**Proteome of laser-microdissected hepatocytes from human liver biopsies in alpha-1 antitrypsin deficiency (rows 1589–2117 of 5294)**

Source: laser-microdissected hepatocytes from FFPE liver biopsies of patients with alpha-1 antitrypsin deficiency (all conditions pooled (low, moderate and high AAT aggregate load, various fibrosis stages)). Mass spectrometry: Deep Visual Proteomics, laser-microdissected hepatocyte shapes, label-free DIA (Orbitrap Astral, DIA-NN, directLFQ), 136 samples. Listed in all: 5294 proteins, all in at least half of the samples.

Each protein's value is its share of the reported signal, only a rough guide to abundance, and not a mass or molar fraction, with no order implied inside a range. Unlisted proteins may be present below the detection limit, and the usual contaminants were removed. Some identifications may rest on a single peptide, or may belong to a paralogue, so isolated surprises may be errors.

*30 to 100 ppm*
Gene	Description
ABCA6	ATP-binding cassette sub-family A member 6
AIMP1	Aminoacyl tRNA synthase complex-interacting multifunctional protein 1
AKAP1	A-kinase anchor protein 1, mitochondrial
ALG2	Alpha-1,3/1,6-mannosyltransferase ALG2
ALOXE3	Hydroperoxide isomerase ALOXE3
ANXA11	Annexin A11
AP3B1	AP-3 complex subunit beta-1
ASCC3	Activating signal cointegrator 1 complex subunit 3
ASMTL	Probable bifunctional dTTP/UTP pyrophosphatase/methyltransferase protein
C9	Complement component C9
CAMK2D	Calcium/calmodulin-dependent protein kinase type II subunit delta
CAVIN1	Caveolae-associated protein 1
CHD4	Chromodomain-helicase-DNA-binding protein 4
CIAO3	Cytosolic iron-sulfur assembly component 3
CLIP1	CAP-Gly domain-containing linker protein 1
COBLL1	Cordon-bleu protein-like 1
COL12A1	Collagen alpha-1(XII) chain
COQ6	Ubiquinone biosynthesis monooxygenase COQ6, mitochondrial
CORO1A	Coronin-1A
CPSF6	Cleavage and polyadenylation specificity factor subunit 6
CRKL	Crk-like protein
CSDE1	Cold shock domain-containing protein E1
CYP20A1	Cytochrome P450 20A1
CYP3A7	Cytochrome P450 3A7
DARS2	Aspartate--tRNA ligase, mitochondrial
DDI2	Protein DDI1 homolog 2
DHODH	Dihydroorotate dehydrogenase (quinone), mitochondrial
DNAJC13	DnaJ homolog subfamily C member 13
DRG1	Developmentally-regulated GTP-binding protein 1
EHD2	EH domain-containing protein 2
EI24	Etoposide-induced protein 2.4 homolog
EIF2B4	Translation initiation factor eIF2B subunit delta
EIF3H	Eukaryotic translation initiation factor 3 subunit H
EIF5B	Eukaryotic translation initiation factor 5B
EMD	Emerin
ESRP2	Epithelial splicing regulatory protein 2
FBLN1	Fibulin-1
FUBP3	Far upstream element-binding protein 3
GK	Glycerol kinase
GLUL	Glutamine synthetase
GORASP2	Golgi reassembly-stacking protein 2
LAMTOR3	Ragulator complex protein LAMTOR3
MAN2A1	Alpha-mannosidase 2
MRPL15	Large ribosomal subunit protein uL15m
MRPL44	Large ribosomal subunit protein mL44
MTREX	Exosome RNA helicase MTR4
MTX2	Metaxin-2
MYO1E	Unconventional myosin-Ie
NARS2	Asparaginyl-tRNA synthetase
NBAS	NBAS subunit of NRZ tethering complex
NOC2L	Nucleolar complex protein 2 homolog
NRAS	GTPase NRas
NUP98	Nuclear pore complex protein Nup98-Nup96
PDE12	2',5'-phosphodiesterase 12
PDLIM2	PDZ and LIM domain protein 2
PDXP	Chronophin
PGLYRP2	N-acetylmuramoyl-L-alanine amidase
PRPS2	Ribose-phosphate pyrophosphokinase 2
PTPA	Serine/threonine-protein phosphatase 2A activator
RAB10	Ras-related protein Rab-10
RAB8A	Ras-related protein Rab-8A
RAD50	DNA repair protein RAD50
RMDN1	Regulator of microtubule dynamics protein 1
RNASE2	Non-secretory ribonuclease
RPL17	Large ribosomal subunit protein uL22
SEC23IP	SEC23-interacting protein
SEH1L	Nucleoporin SEH1
SERBP1	SERPINE1 mRNA-binding protein 1
SHTN1	Shootin-1
SIRT5	NAD-dependent protein deacylase sirtuin-5, mitochondrial
SON	Protein SON
SORBS3	Vinexin
SORL1	Sortilin-related receptor
SPAG9	C-Jun-amino-terminal kinase-interacting protein 4
SSR3	Translocon-associated protein subunit gamma
STAT2	Signal transducer and activator of transcription 2
SYNE2	Nesprin-2
TMEM131	Transmembrane protein 131
U2AF1	Splicing factor U2AF 35 kDa subunit
UGT2A3	UDP-glucuronosyltransferase 2A3
UROD	Uroporphyrinogen decarboxylase
VPS36	Vacuolar protein-sorting-associated protein 36
XPNPEP1	Xaa-Pro aminopeptidase 1
XYLB	Xylulose kinase
ZYX	Zyxin

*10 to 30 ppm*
Gene name	Protein
AASDHPPT	L-aminoadipate-semialdehyde dehydrogenase-phosphopantetheinyl transferase
ABCA8	ABC-type organic anion transporter ABCA8
ABCB1	ATP-dependent translocase ABCB1
ABCB4	Phosphatidylcholine translocator ABCB4
ABCC3	ATP-binding cassette sub-family C member 3
ABCD1	ATP-binding cassette sub-family D member 1
ABHD16A	Phosphatidylserine lipase ABHD16A
ABHD6	Monoacylglycerol lipase ABHD6
ACAD8	Isobutyryl-CoA dehydrogenase, mitochondrial
ACIN1	Apoptotic chromatin condensation inducer in the nucleus
ACOT12	Acetyl-coenzyme A thioesterase
ACP2	Lysosomal acid phosphatase
ACSL3	Fatty acid CoA ligase Acsl3
ACSL4	Long-chain-fatty-acid--CoA ligase 4
ACSM1	Acyl-coenzyme A synthetase ACSM1, mitochondrial
ACTR1B	Beta-centractin
ACYP2	Acylphosphatase-2
ADH7	All-trans-retinol dehydrogenase [NAD(+)] ADH7
ADSL	Adenylosuccinate lyase
ADSS2	Adenylosuccinate synthetase isozyme 2
AGK	Acylglycerol kinase, mitochondrial
AGO1	Protein argonaute-1
AGPAT2	1-acyl-sn-glycerol-3-phosphate acyltransferase beta
AGPAT3	1-acyl-sn-glycerol-3-phosphate acyltransferase gamma
AHSA1	Activator of 90 kDa heat shock protein ATPase homolog 1
AKR1B1	Aldo-keto reductase family 1 member B1
ALYREF	THO complex subunit 4
AMBP	Protein AMBP
AMPD2	AMP deaminase 2
AP2A2	AP-2 complex subunit alpha-2
ARAF	Serine/threonine-protein kinase A-Raf
ARFGAP2	ADP-ribosylation factor GTPase-activating protein 2
ARHGAP35	Rho GTPase-activating protein 35
ARHGEF10L	Rho guanine nucleotide exchange factor 10-like protein
ARHGEF12	Rho guanine nucleotide exchange factor 12
ARPC1A	Actin-related protein 2/3 complex subunit 1A
ARPC1B	Actin-related protein 2/3 complex subunit 1B
ASGR2	Asialoglycoprotein receptor 2
ATP5MK	ATP synthase F(0) complex subunit k, mitochondrial
ATP6AP1	V-type proton ATPase subunit S1
ATP6V0D1	V-type proton ATPase subunit d 1
ATPAF1	ATP synthase mitochondrial F1 complex assembly factor 1
BAG6	Large proline-rich protein BAG6
BCAS2	Pre-mRNA-splicing factor SPF27
BCAT2	Branched-chain-amino-acid aminotransferase, mitochondrial
BCL2L13	Bcl-2-like protein 13
BCLAF1	Bcl-2-associated transcription factor 1
BCO2	Carotenoid-cleaving dioxygenase, mitochondrial
BDH2	Dehydrogenase/reductase SDR family member 6
BID	BH3-interacting domain death agonist
BIRC6	Dual E2 ubiquitin-conjugating enzyme/E3 ubiquitin-protein ligase BIRC6
BTN3A3	Butyrophilin subfamily 3 member A3
BZW1	eIF5-mimic protein 2
C1R	Complement C1r subcomponent
C1S	Complement C1s subcomponent
C8G	Complement component C8 gamma chain
CA5A	Carbonic anhydrase 5A, mitochondrial
CALM1/CALM2/CALM3	Calmodulin-1
CAPZA2	F-actin-capping protein subunit alpha-2
CARS2	Probable cysteine--tRNA ligase, mitochondrial
CAST	Calpastatin
CC2D1A	Coiled-coil and C2 domain-containing protein 1A
CCDC22	Coiled-coil domain-containing protein 22
CCDC47	PAT complex subunit CCDC47
CCDC93	Coiled-coil domain-containing protein 93
CDC37	Hsp90 co-chaperone Cdc37
CDH2	Cadherin-2
CEP72	Centrosomal protein of 72 kDa
CES1P1	Putative inactive carboxylesterase 4
CES3	Carboxylesterase 3
CHID1	Chitinase domain-containing protein 1
CHKB	Choline/ethanolamine kinase
CHP1	Calcineurin B homologous protein 1
CIAO2A	Cytosolic iron-sulfur assembly component 2A
CISD2	CDGSH iron-sulfur domain-containing protein 2
CIT	Citron Rho-interacting kinase
CLEC4M	C-type lectin domain family 4 member M
CLIC4	Chloride intracellular channel protein 4
CLNS1A	Methylosome subunit pICln
CLPP	ATP-dependent Clp protease proteolytic subunit, mitochondrial
CLPTM1	Putative lipid scramblase CLPTM1
CLTA	Clathrin light chain A
CMPK2	UMP-CMP kinase 2, mitochondrial
CNN3	Calponin-3
CNOT1	CCR4-NOT transcription complex subunit 1
COA6	Cytochrome c oxidase assembly factor 6 homolog
COL3A1	Collagen alpha-1(III) chain
COLGALT1	Procollagen galactosyltransferase 1
COMMD3	COMM domain-containing protein 3
COPG2	Coatomer subunit gamma-2
COPZ1	Coatomer subunit zeta-1
COX7A2L	Cytochrome c oxidase subunit 7A2-like, mitochondrial
CPA4	Carboxypeptidase A4
CPQ	Carboxypeptidase Q
CPSF1	Cleavage and polyadenylation specificity factor subunit 1
CPSF7	Cleavage and polyadenylation specificity factor subunit 7
CPVL	Probable serine carboxypeptidase CPVL
CRIP2	Cysteine-rich protein 2
CSTF2	Cleavage stimulation factor subunit 2
CTBP1	C-terminal-binding protein 1
CTSB	Cathepsin B
CUL3	Cullin-3
CYP2C19	Cytochrome P450 2C19
CYP4F11	Cytochrome P450 4F11
DAZAP1	DAZ-associated protein 1
DCTN2	Dynactin subunit 2
DDX18	ATP-dependent RNA helicase DDX18
DDX19A	ATP-dependent RNA helicase DDX19A
DDX6	Probable ATP-dependent RNA helicase DDX6
DGLUCY	D-glutamate cyclase, mitochondrial
DHRS2	Dehydrogenase/reductase SDR family member 2, mitochondrial
DKC1	H/ACA ribonucleoprotein complex subunit DKC1
DLG1	Disks large homolog 1
DMAC2L	ATP synthase subunit s, mitochondrial
DNAJB1	DnaJ homolog subfamily B member 1
DNAJB11	DnaJ homolog subfamily B member 11
DNAJB12	DnaJ homolog subfamily B member 12
DNAJC11	DnaJ homolog subfamily C member 11
DNM1L	Dynamin-1-like protein
DPYSL4	Dihydropyrimidinase-related protein 4
DSG2	Desmoglein-2
DSTN	Destrin
DYNC1I2	Cytoplasmic dynein 1 intermediate chain 2
EEFSEC	Selenocysteine-specific elongation factor
EIF1B/EIF1	Eukaryotic translation initiation factor 1b
EIF2S2	Eukaryotic translation initiation factor 2 subunit 2
EIF3K	Eukaryotic translation initiation factor 3 subunit K
EIF4E	Eukaryotic translation initiation factor 4E
ELP3	Elongator complex protein 3
EPB41L1	Band 4.1-like protein 1
EPB41L2	Band 4.1-like protein 2
EVA1A	Protein eva-1 homolog A
EWSR1	RNA-binding protein EWS
F5	Coagulation factor V
F7	Coagulation factor VII
FAF2	FAS-associated factor 2
FAM114A1	Protein NOXP20
FKBP5	Peptidyl-prolyl cis-trans isomerase FKBP5
FLOT1	Flotillin-1
FLOT2	Flotillin-2
FMC1	Protein FMC1 homolog
FMO4	Dimethylaniline monooxygenase [N-oxide-forming] 4
FUCA1	Tissue alpha-L-fucosidase
FXN	Frataxin, mitochondrial
FYCO1	FYVE and coiled-coil domain-containing protein 1
GALNT2	Polypeptide N-acetylgalactosaminyltransferase 2
GAPVD1	GTPase-activating protein and VPS9 domain-containing protein 1
GAR1	H/ACA ribonucleoprotein complex subunit 1
GBA1	Lysosomal acid glucosylceramidase
GBF1	Golgi-specific brefeldin A-resistance guanine nucleotide exchange factor 1
GC	Vitamin D-binding protein
GCLM	Glutamate--cysteine ligase regulatory subunit
GET3	ATPase GET3
GGT1	Glutathione hydrolase 1 proenzyme
GHITM	Growth hormone-inducible transmembrane protein
GLIPR2	Golgi-associated plant pathogenesis-related protein 1
GMPS	GMP synthase [glutamine-hydrolyzing]
GNA13	Guanine nucleotide-binding protein subunit alpha-13
GNAI2	Guanine nucleotide-binding protein G(i) subunit alpha-2
GNAO1	Guanine nucleotide-binding protein G(o) subunit alpha
GOLGA5	Golgin subfamily A member 5
GOLT1B	Vesicle transport protein GOT1B
GOPC	Golgi-associated PDZ and coiled-coil motif-containing protein
GOSR2	Golgi SNAP receptor complex member 2
GPLD1	Phosphatidylinositol-glycan-specific phospholipase D
GPS1	COP9 signalosome complex subunit 1
GPX2	Glutathione peroxidase 2
GRB2	Growth factor receptor-bound protein 2
GSDMD	Gasdermin-D
H1-10	Histone H1.10
HECTD1	E3 ubiquitin-protein ligase HECTD1
HECTD3	E3 ubiquitin-protein ligase HECTD3
HK3	Hexokinase-3
HLA-C	HLA class I histocompatibility antigen, C alpha chain
HLA-DRA	HLA class II histocompatibility antigen, DR alpha chain
HMGB1	High mobility group protein B1
HMOX1	Heme oxygenase 1
HNRNPF	Heterogeneous nuclear ribonucleoprotein F
HNRNPH1	Heterogeneous nuclear ribonucleoprotein H
HNRNPH3	Heterogeneous nuclear ribonucleoprotein H3
HPRT1	Hypoxanthine-guanine phosphoribosyltransferase
HTT	Huntingtin
HYI	Putative hydroxypyruvate isomerase
IDI1	Isopentenyl-diphosphate Delta-isomerase 1
IGFALS	Insulin-like growth factor-binding protein complex acid labile subunit
INPP1	Inositol polyphosphate 1-phosphatase
IPO7	Importin-7
IRGQ	Immunity-related GTPase family Q protein
ITSN1	Intersectin-1
IYD	Iodotyrosine deiodinase 1
KHDRBS1	KH domain-containing, RNA-binding, signal transduction-associated protein 1
KIAA1217	Sickle tail protein homolog
KIF1B	Kinesin-like protein KIF1B
KLC4	Kinesin light chain 4
KNG1	Kininogen-1
KYAT3	Kynurenine--oxoglutarate transaminase 3
LAD1	Ladinin-1
LBR	Delta(14)-sterol reductase LBR
LIG3	DNA ligase 3
LLGL2	LLGL scribble cell polarity complex component 2
LMX1B	LIM homeobox transcription factor 1-beta
LNPK	Endoplasmic reticulum junction formation protein lunapark
LONP2	Lon protease homolog 2, peroxisomal
LPGAT1	Acyl-CoA:lysophosphatidylglycerol acyltransferase 1
LPP	Lipoma-preferred partner
LRRCC1	Leucine-rich repeat and coiled-coil domain-containing protein 1
LSM3	U6 snRNA-associated Sm-like protein LSm3
LSM8	U6 snRNA-associated Sm-like protein LSm8
LUC7L2	Putative RNA-binding protein Luc7-like 2
LYN	Tyrosine-protein kinase Lyn
MAN2C1	Alpha-mannosidase 2C1
MAP1S	Microtubule-associated protein 1S
MAP7	Ensconsin
MARS2	Methionine--tRNA ligase, mitochondrial
MAVS	Mitochondrial antiviral-signaling protein
MCAT	Malonyl-CoA-acyl carrier protein transacylase, mitochondrial
MCFD2	Multiple coagulation factor deficiency protein 2
MCM5	DNA replication licensing factor MCM5
ME2	NAD-dependent malic enzyme, mitochondrial
METAP2	Methionine aminopeptidase 2
MGAT1	Alpha-1,3-mannosyl-glycoprotein 2-beta-N-acetylglucosaminyltransferase
MMS19	MMS19 nucleotide excision repair protein homolog
MOCOS	Molybdenum cofactor sulfurase
MPDU1	Mannose-P-dolichol utilization defect 1 protein
MPDZ	Multiple PDZ domain protein
MPI	Mannose-6-phosphate isomerase
MPO	Myeloperoxidase
MRE11	Double-strand break repair protein MRE11
MRPL1	Large ribosomal subunit protein uL1m
MRPL19	Large ribosomal subunit protein bL19m
MRPL23	Large ribosomal subunit protein uL23m
MRPL39	Large ribosomal subunit protein mL39
MRPL45	Large ribosomal subunit protein mL45
MRPL46	Large ribosomal subunit protein mL46
MRPS23	Small ribosomal subunit protein mS23
MRPS27	Small ribosomal subunit protein mS27
MSH2	DNA mismatch repair protein Msh2
MTAP	S-methyl-5'-thioadenosine phosphorylase
MTARC1	Mitochondrial amidoxime-reducing component 1
MVD	Diphosphomevalonate decarboxylase
MYG1	MYG1 exonuclease
MYL9	Myosin regulatory light polypeptide 9
MYO1D	Unconventional myosin-Id
NAAA	N-acylethanolamine-hydrolyzing acid amidase
NANS	N-acetylneuraminate-9-phosphate synthase
NCKAP1	Nck-associated protein 1
NDUFA12	NADH dehydrogenase [ubiquinone] 1 alpha subcomplex subunit 12
NDUFB11	NADH dehydrogenase [ubiquinone] 1 beta subcomplex subunit 11, mitochondrial
NDUFB8	NADH dehydrogenase [ubiquinone] 1 beta subcomplex subunit 8, mitochondrial
NDUFS5	NADH dehydrogenase [ubiquinone] iron-sulfur protein 5
NDUFS6	NADH dehydrogenase [ubiquinone] iron-sulfur protein 6, mitochondrial
NDUFS7	NADH dehydrogenase [ubiquinone] iron-sulfur protein 7, mitochondrial
NDUFS8	NADH dehydrogenase [ubiquinone] iron-sulfur protein 8, mitochondrial
NFIC	Nuclear factor 1 C-type
NFKB1	Nuclear factor NF-kappa-B p105 subunit
NFS1	Cysteine desulfurase
NFU1	NFU1 iron-sulfur cluster scaffold homolog, mitochondrial
NID2	Nidogen-2
NOLC1	Nucleolar and coiled-body phosphoprotein 1
NOP2	28S rRNA (cytosine(4447)-C(5))-methyltransferase
NOP58	Nucleolar protein 58
NSUN6	tRNA (cytosine(72)-C(5))-methyltransferase NSUN6
NTPCR	Cancer-related nucleoside-triphosphatase
NUCB2	Nucleobindin-2
NUDC	Nuclear migration protein nudC
NUDT19	Acyl-coenzyme A diphosphatase NUDT19
NUDT9	ADP-ribose pyrophosphatase, mitochondrial
NUP155	Nuclear pore complex protein Nup155
NUP214	Nuclear pore complex protein Nup214
NUP54	Nucleoporin p54
OSBP	Oxysterol-binding protein 1
OSGEPL1	tRNA N6-adenosine threonylcarbamoyltransferase, mitochondrial
OXSR1	Serine/threonine-protein kinase OSR1
PACSIN2	Protein kinase C and casein kinase substrate in neurons protein 2
PACSIN3	Protein kinase C and casein kinase substrate in neurons protein 3
PAFAH2	Platelet-activating factor acetylhydrolase 2, cytoplasmic
PALMD	Palmdelphin
PALS2	Protein PALS2
PAXX	Protein PAXX
PDCD11	Protein RRP5 homolog
PDCD5	Programmed cell death protein 5
PDPR	Pyruvate dehydrogenase phosphatase regulatory subunit, mitochondrial
PDSS2	All trans-polyprenyl-diphosphate synthase PDSS2
PEX1	Peroxisomal ATPase PEX1
PEX11G	Peroxisomal membrane protein 11C
PEX14	Peroxisomal membrane protein PEX14
PEX6	Peroxisomal ATPase PEX6
PFAS	Phosphoribosylformylglycinamidine synthase
PFKFB1	6-phosphofructo-2-kinase/fructose-2,6-bisphosphatase 1
PHYKPL	5-phosphohydroxy-L-lysine phospho-lyase
PI4K2A	Phosphatidylinositol 4-kinase type 2-alpha
PI4KA	Phosphatidylinositol 4-kinase alpha
PICALM	Phosphatidylinositol-binding clathrin assembly protein
PIGR	Polymeric immunoglobulin receptor
PIP4K2A	Phosphatidylinositol 5-phosphate 4-kinase type-2 alpha
PITPNA	Phosphatidylinositol transfer protein alpha isoform
PITPNB	Phosphatidylinositol transfer protein beta isoform
PLD3	5'-3' exonuclease PLD3
PLIN3	Perilipin-3
PLIN4	Perilipin-4
PLOD3	Multifunctional procollagen lysine hydroxylase and glycosyltransferase LH3
PLXNB2	Plexin-B2
PNPT1	Polyribonucleotide nucleotidyltransferase 1, mitochondrial
POF1B	Protein POF1B
POFUT1	GDP-fucose protein O-fucosyltransferase 1
POGZ	Pogo transposable element with ZNF domain
PPCS	Phosphopantothenate--cysteine ligase
PPP2R2A	Serine/threonine-protein phosphatase 2A 55 kDa regulatory subunit B alpha isoform
PPP6R2	Serine/threonine-protein phosphatase 6 regulatory subunit 2
PRCP	Lysosomal Pro-X carboxypeptidase
PRDM2	PR domain zinc finger protein 2
PREB	Guanine nucleotide-exchange factor SEC12
PREP	Prolyl endopeptidase
PRKAB2	5'-AMP-activated protein kinase subunit beta-2
PROC	Vitamin K-dependent protein C
PRPF40A	Pre-mRNA-processing factor 40 homolog A
PRPF6	Pre-mRNA-processing factor 6
PRPS1	Ribose-phosphate pyrophosphokinase 1
PRPSAP1	Phosphoribosyl pyrophosphate synthase-associated protein 1
PRPSAP2	Phosphoribosyl pyrophosphate synthase-associated protein 2
PRRC1	Protein PRRC1
PSMF1	Proteasome inhibitor PI31 subunit
PSPC1	Paraspeckle component 1
PSPH	Phosphoserine phosphatase
PTGES2	Prostaglandin E synthase 2
PTK2	Focal adhesion kinase 1
PTPN1	Tyrosine-protein phosphatase non-receptor type 1
PTPN23	Tyrosine-protein phosphatase non-receptor type 23
PUF60	Poly(U)-binding-splicing factor PUF60
RAB27A	Ras-related protein Rab-27A
RAB32	Ras-related protein Rab-32
RAB4A	Ras-related protein Rab-4A
RANBP1	Ran-specific GTPase-activating protein
RANBP2	E3 SUMO-protein ligase RanBP2
RANBP3	Ran-binding protein 3
RAP2A	Ras-related protein Rap-2a
RBKS	Ribokinase
RBM39	RNA-binding protein 39
RBM4	RNA-binding protein 4
RDH5	Retinol dehydrogenase 5
RELCH	RAB11-binding protein RELCH
RETREG3	Reticulophagy regulator 3
RHBDD1	Rhomboid-related protein 4
RHOT2	Mitochondrial Rho GTPase 2
RMDN2	Regulator of microtubule dynamics protein 2
RMND1	Required for meiotic nuclear division protein 1 homolog
ROCK1	Rho-associated protein kinase 1
RPL28	Large ribosomal subunit protein eL28
RPL37A	Large ribosomal subunit protein eL43
RPLP1	Large ribosomal subunit protein P1
RPS17	Small ribosomal subunit protein eS17
RRAS2	Ras-related protein R-Ras2
RSL1D1	Ribosomal L1 domain-containing protein 1
S100A13	Protein S100-A13
SAFB	Scaffold attachment factor B1
SARNP	SAP domain-containing ribonucleoprotein
SCPEP1	Retinoid-inducible serine carboxypeptidase
SDC1	Syndecan-1
SEC13	Protein SEC13 homolog
SEC16B	Protein transport protein Sec16B
SEC24B	Protein transport protein Sec24B
SERPINB7	Serpin B7
SERPINB9	Serpin B9
SERPIND1	Heparin cofactor 2
SFXN2	Sideroflexin-2
SH2D4A	SH2 domain-containing protein 4A
SH3BGRL2	SH3 domain-binding glutamic acid-rich-like protein 2
SHPK	Sedoheptulokinase
SKIC2	Superkiller complex protein 2
SKIC3	Superkiller complex protein 3
SKP1	S-phase kinase-associated protein 1
SLC22A7	Solute carrier family 22 member 7
SLC27A4	Long-chain fatty acid transport protein 4
SLC37A4	Glucose-6-phosphate exchanger SLC37A4
SLC38A3	Sodium-coupled neutral amino acid transporter 3
SLC4A1	Band 3 anion transport protein
SLC67A1	Solute carrier family 67 member A1
SLCO1B3	Solute carrier organic anion transporter family member 1B3
SMAP2	Stromal membrane-associated protein 2
SMC1A	Structural maintenance of chromosomes protein 1A
SMPD3	Sphingomyelin phosphodiesterase 3
SNTB1	Beta-1-syntrophin
SNW1	SNW domain-containing protein 1
SNX4	Sorting nexin-4
SNX5	Sorting nexin-5
SQSTM1	Sequestosome-1
SRP54	Signal recognition particle subunit SRP54
SRPRB	Signal recognition particle receptor subunit beta
SRRM1	Serine/arginine repetitive matrix protein 1
SRSF5	Serine/arginine-rich splicing factor 5
SRXN1	Sulfiredoxin-1
STAT6	Signal transducer and activator of transcription 6
STIM1	Stromal interaction molecule 1
STRAP	Serine-threonine kinase receptor-associated protein
STRN3	Striatin-3
STX7	Syntaxin-7
SUCLA2	Succinate--CoA ligase [ADP-forming] subunit beta, mitochondrial
SUGT1	Protein SGT1 homolog
SULT1B1	Sulfotransferase 1B1
SUPT16H	FACT complex subunit SPT16
SYNE3	Nesprin-3
SYNJ2BP	Synaptojanin-2-binding protein
TBC1D9B	TBC1 domain family member 9B
TDO2	Tryptophan 2,3-dioxygenase
TIAL1	Nucleolysin TIAR
TIMM13	Mitochondrial import inner membrane translocase subunit Tim13
TIMM9	Mitochondrial import inner membrane translocase subunit Tim9
TK2	Thymidine kinase 2, mitochondrial
TM7SF2	Delta(14)-sterol reductase TM7SF2
TM9SF3	Transmembrane 9 superfamily member 3
TM9SF4	Transmembrane 9 superfamily member 4
TMEM135	Transmembrane protein 135
TMOD3	Tropomodulin-3
TMX2	Thioredoxin-related transmembrane protein 2
TP53I3	Quinone oxidoreductase PIG3
TPD52	Tumor protein D52
TRMT10C	tRNA methyltransferase 10 homolog C
TSTD1	Thiosulfate:glutathione sulfurtransferase
TTC36	Tetratricopeptide repeat protein 36
TTLL12	Tubulin--tyrosine ligase-like protein 12
TUBB6	Tubulin beta-6 chain
UAP1	UDP-N-acetylhexosamine pyrophosphorylase
UBA7	Ubiquitin-like modifier-activating enzyme 7
UBE2K	Ubiquitin-conjugating enzyme E2 K
UBE2M	NEDD8-conjugating enzyme Ubc12
UCHL5	Ubiquitin carboxyl-terminal hydrolase isozyme L5
UFSP2	Ufm1-specific protease 2
UGT2B17	UDP-glucuronosyltransferase 2B17
UMPS	Uridine 5'-monophosphate synthase
UPF2	Regulator of nonsense transcripts 2
USP15	Ubiquitin carboxyl-terminal hydrolase 15
USP47	Ubiquitin carboxyl-terminal hydrolase 47
UTRN	Utrophin
VIL1	Villin-1
VPS25	Vacuolar protein-sorting-associated protein 25
VPS26A	Vacuolar protein sorting-associated protein 26A
VPS29	Vacuolar protein sorting-associated protein 29
VPS4B	Vacuolar protein sorting-associated protein 4B
WARS1	Tryptophan--tRNA ligase, cytoplasmic
WASHC5	WASH complex subunit 5
XPO7	Exportin-7
XRN2	5'-3' exoribonuclease 2
YME1L1	ATP-dependent zinc metalloprotease YME1L1
ZSWIM4	Zinc finger SWIM domain-containing protein 4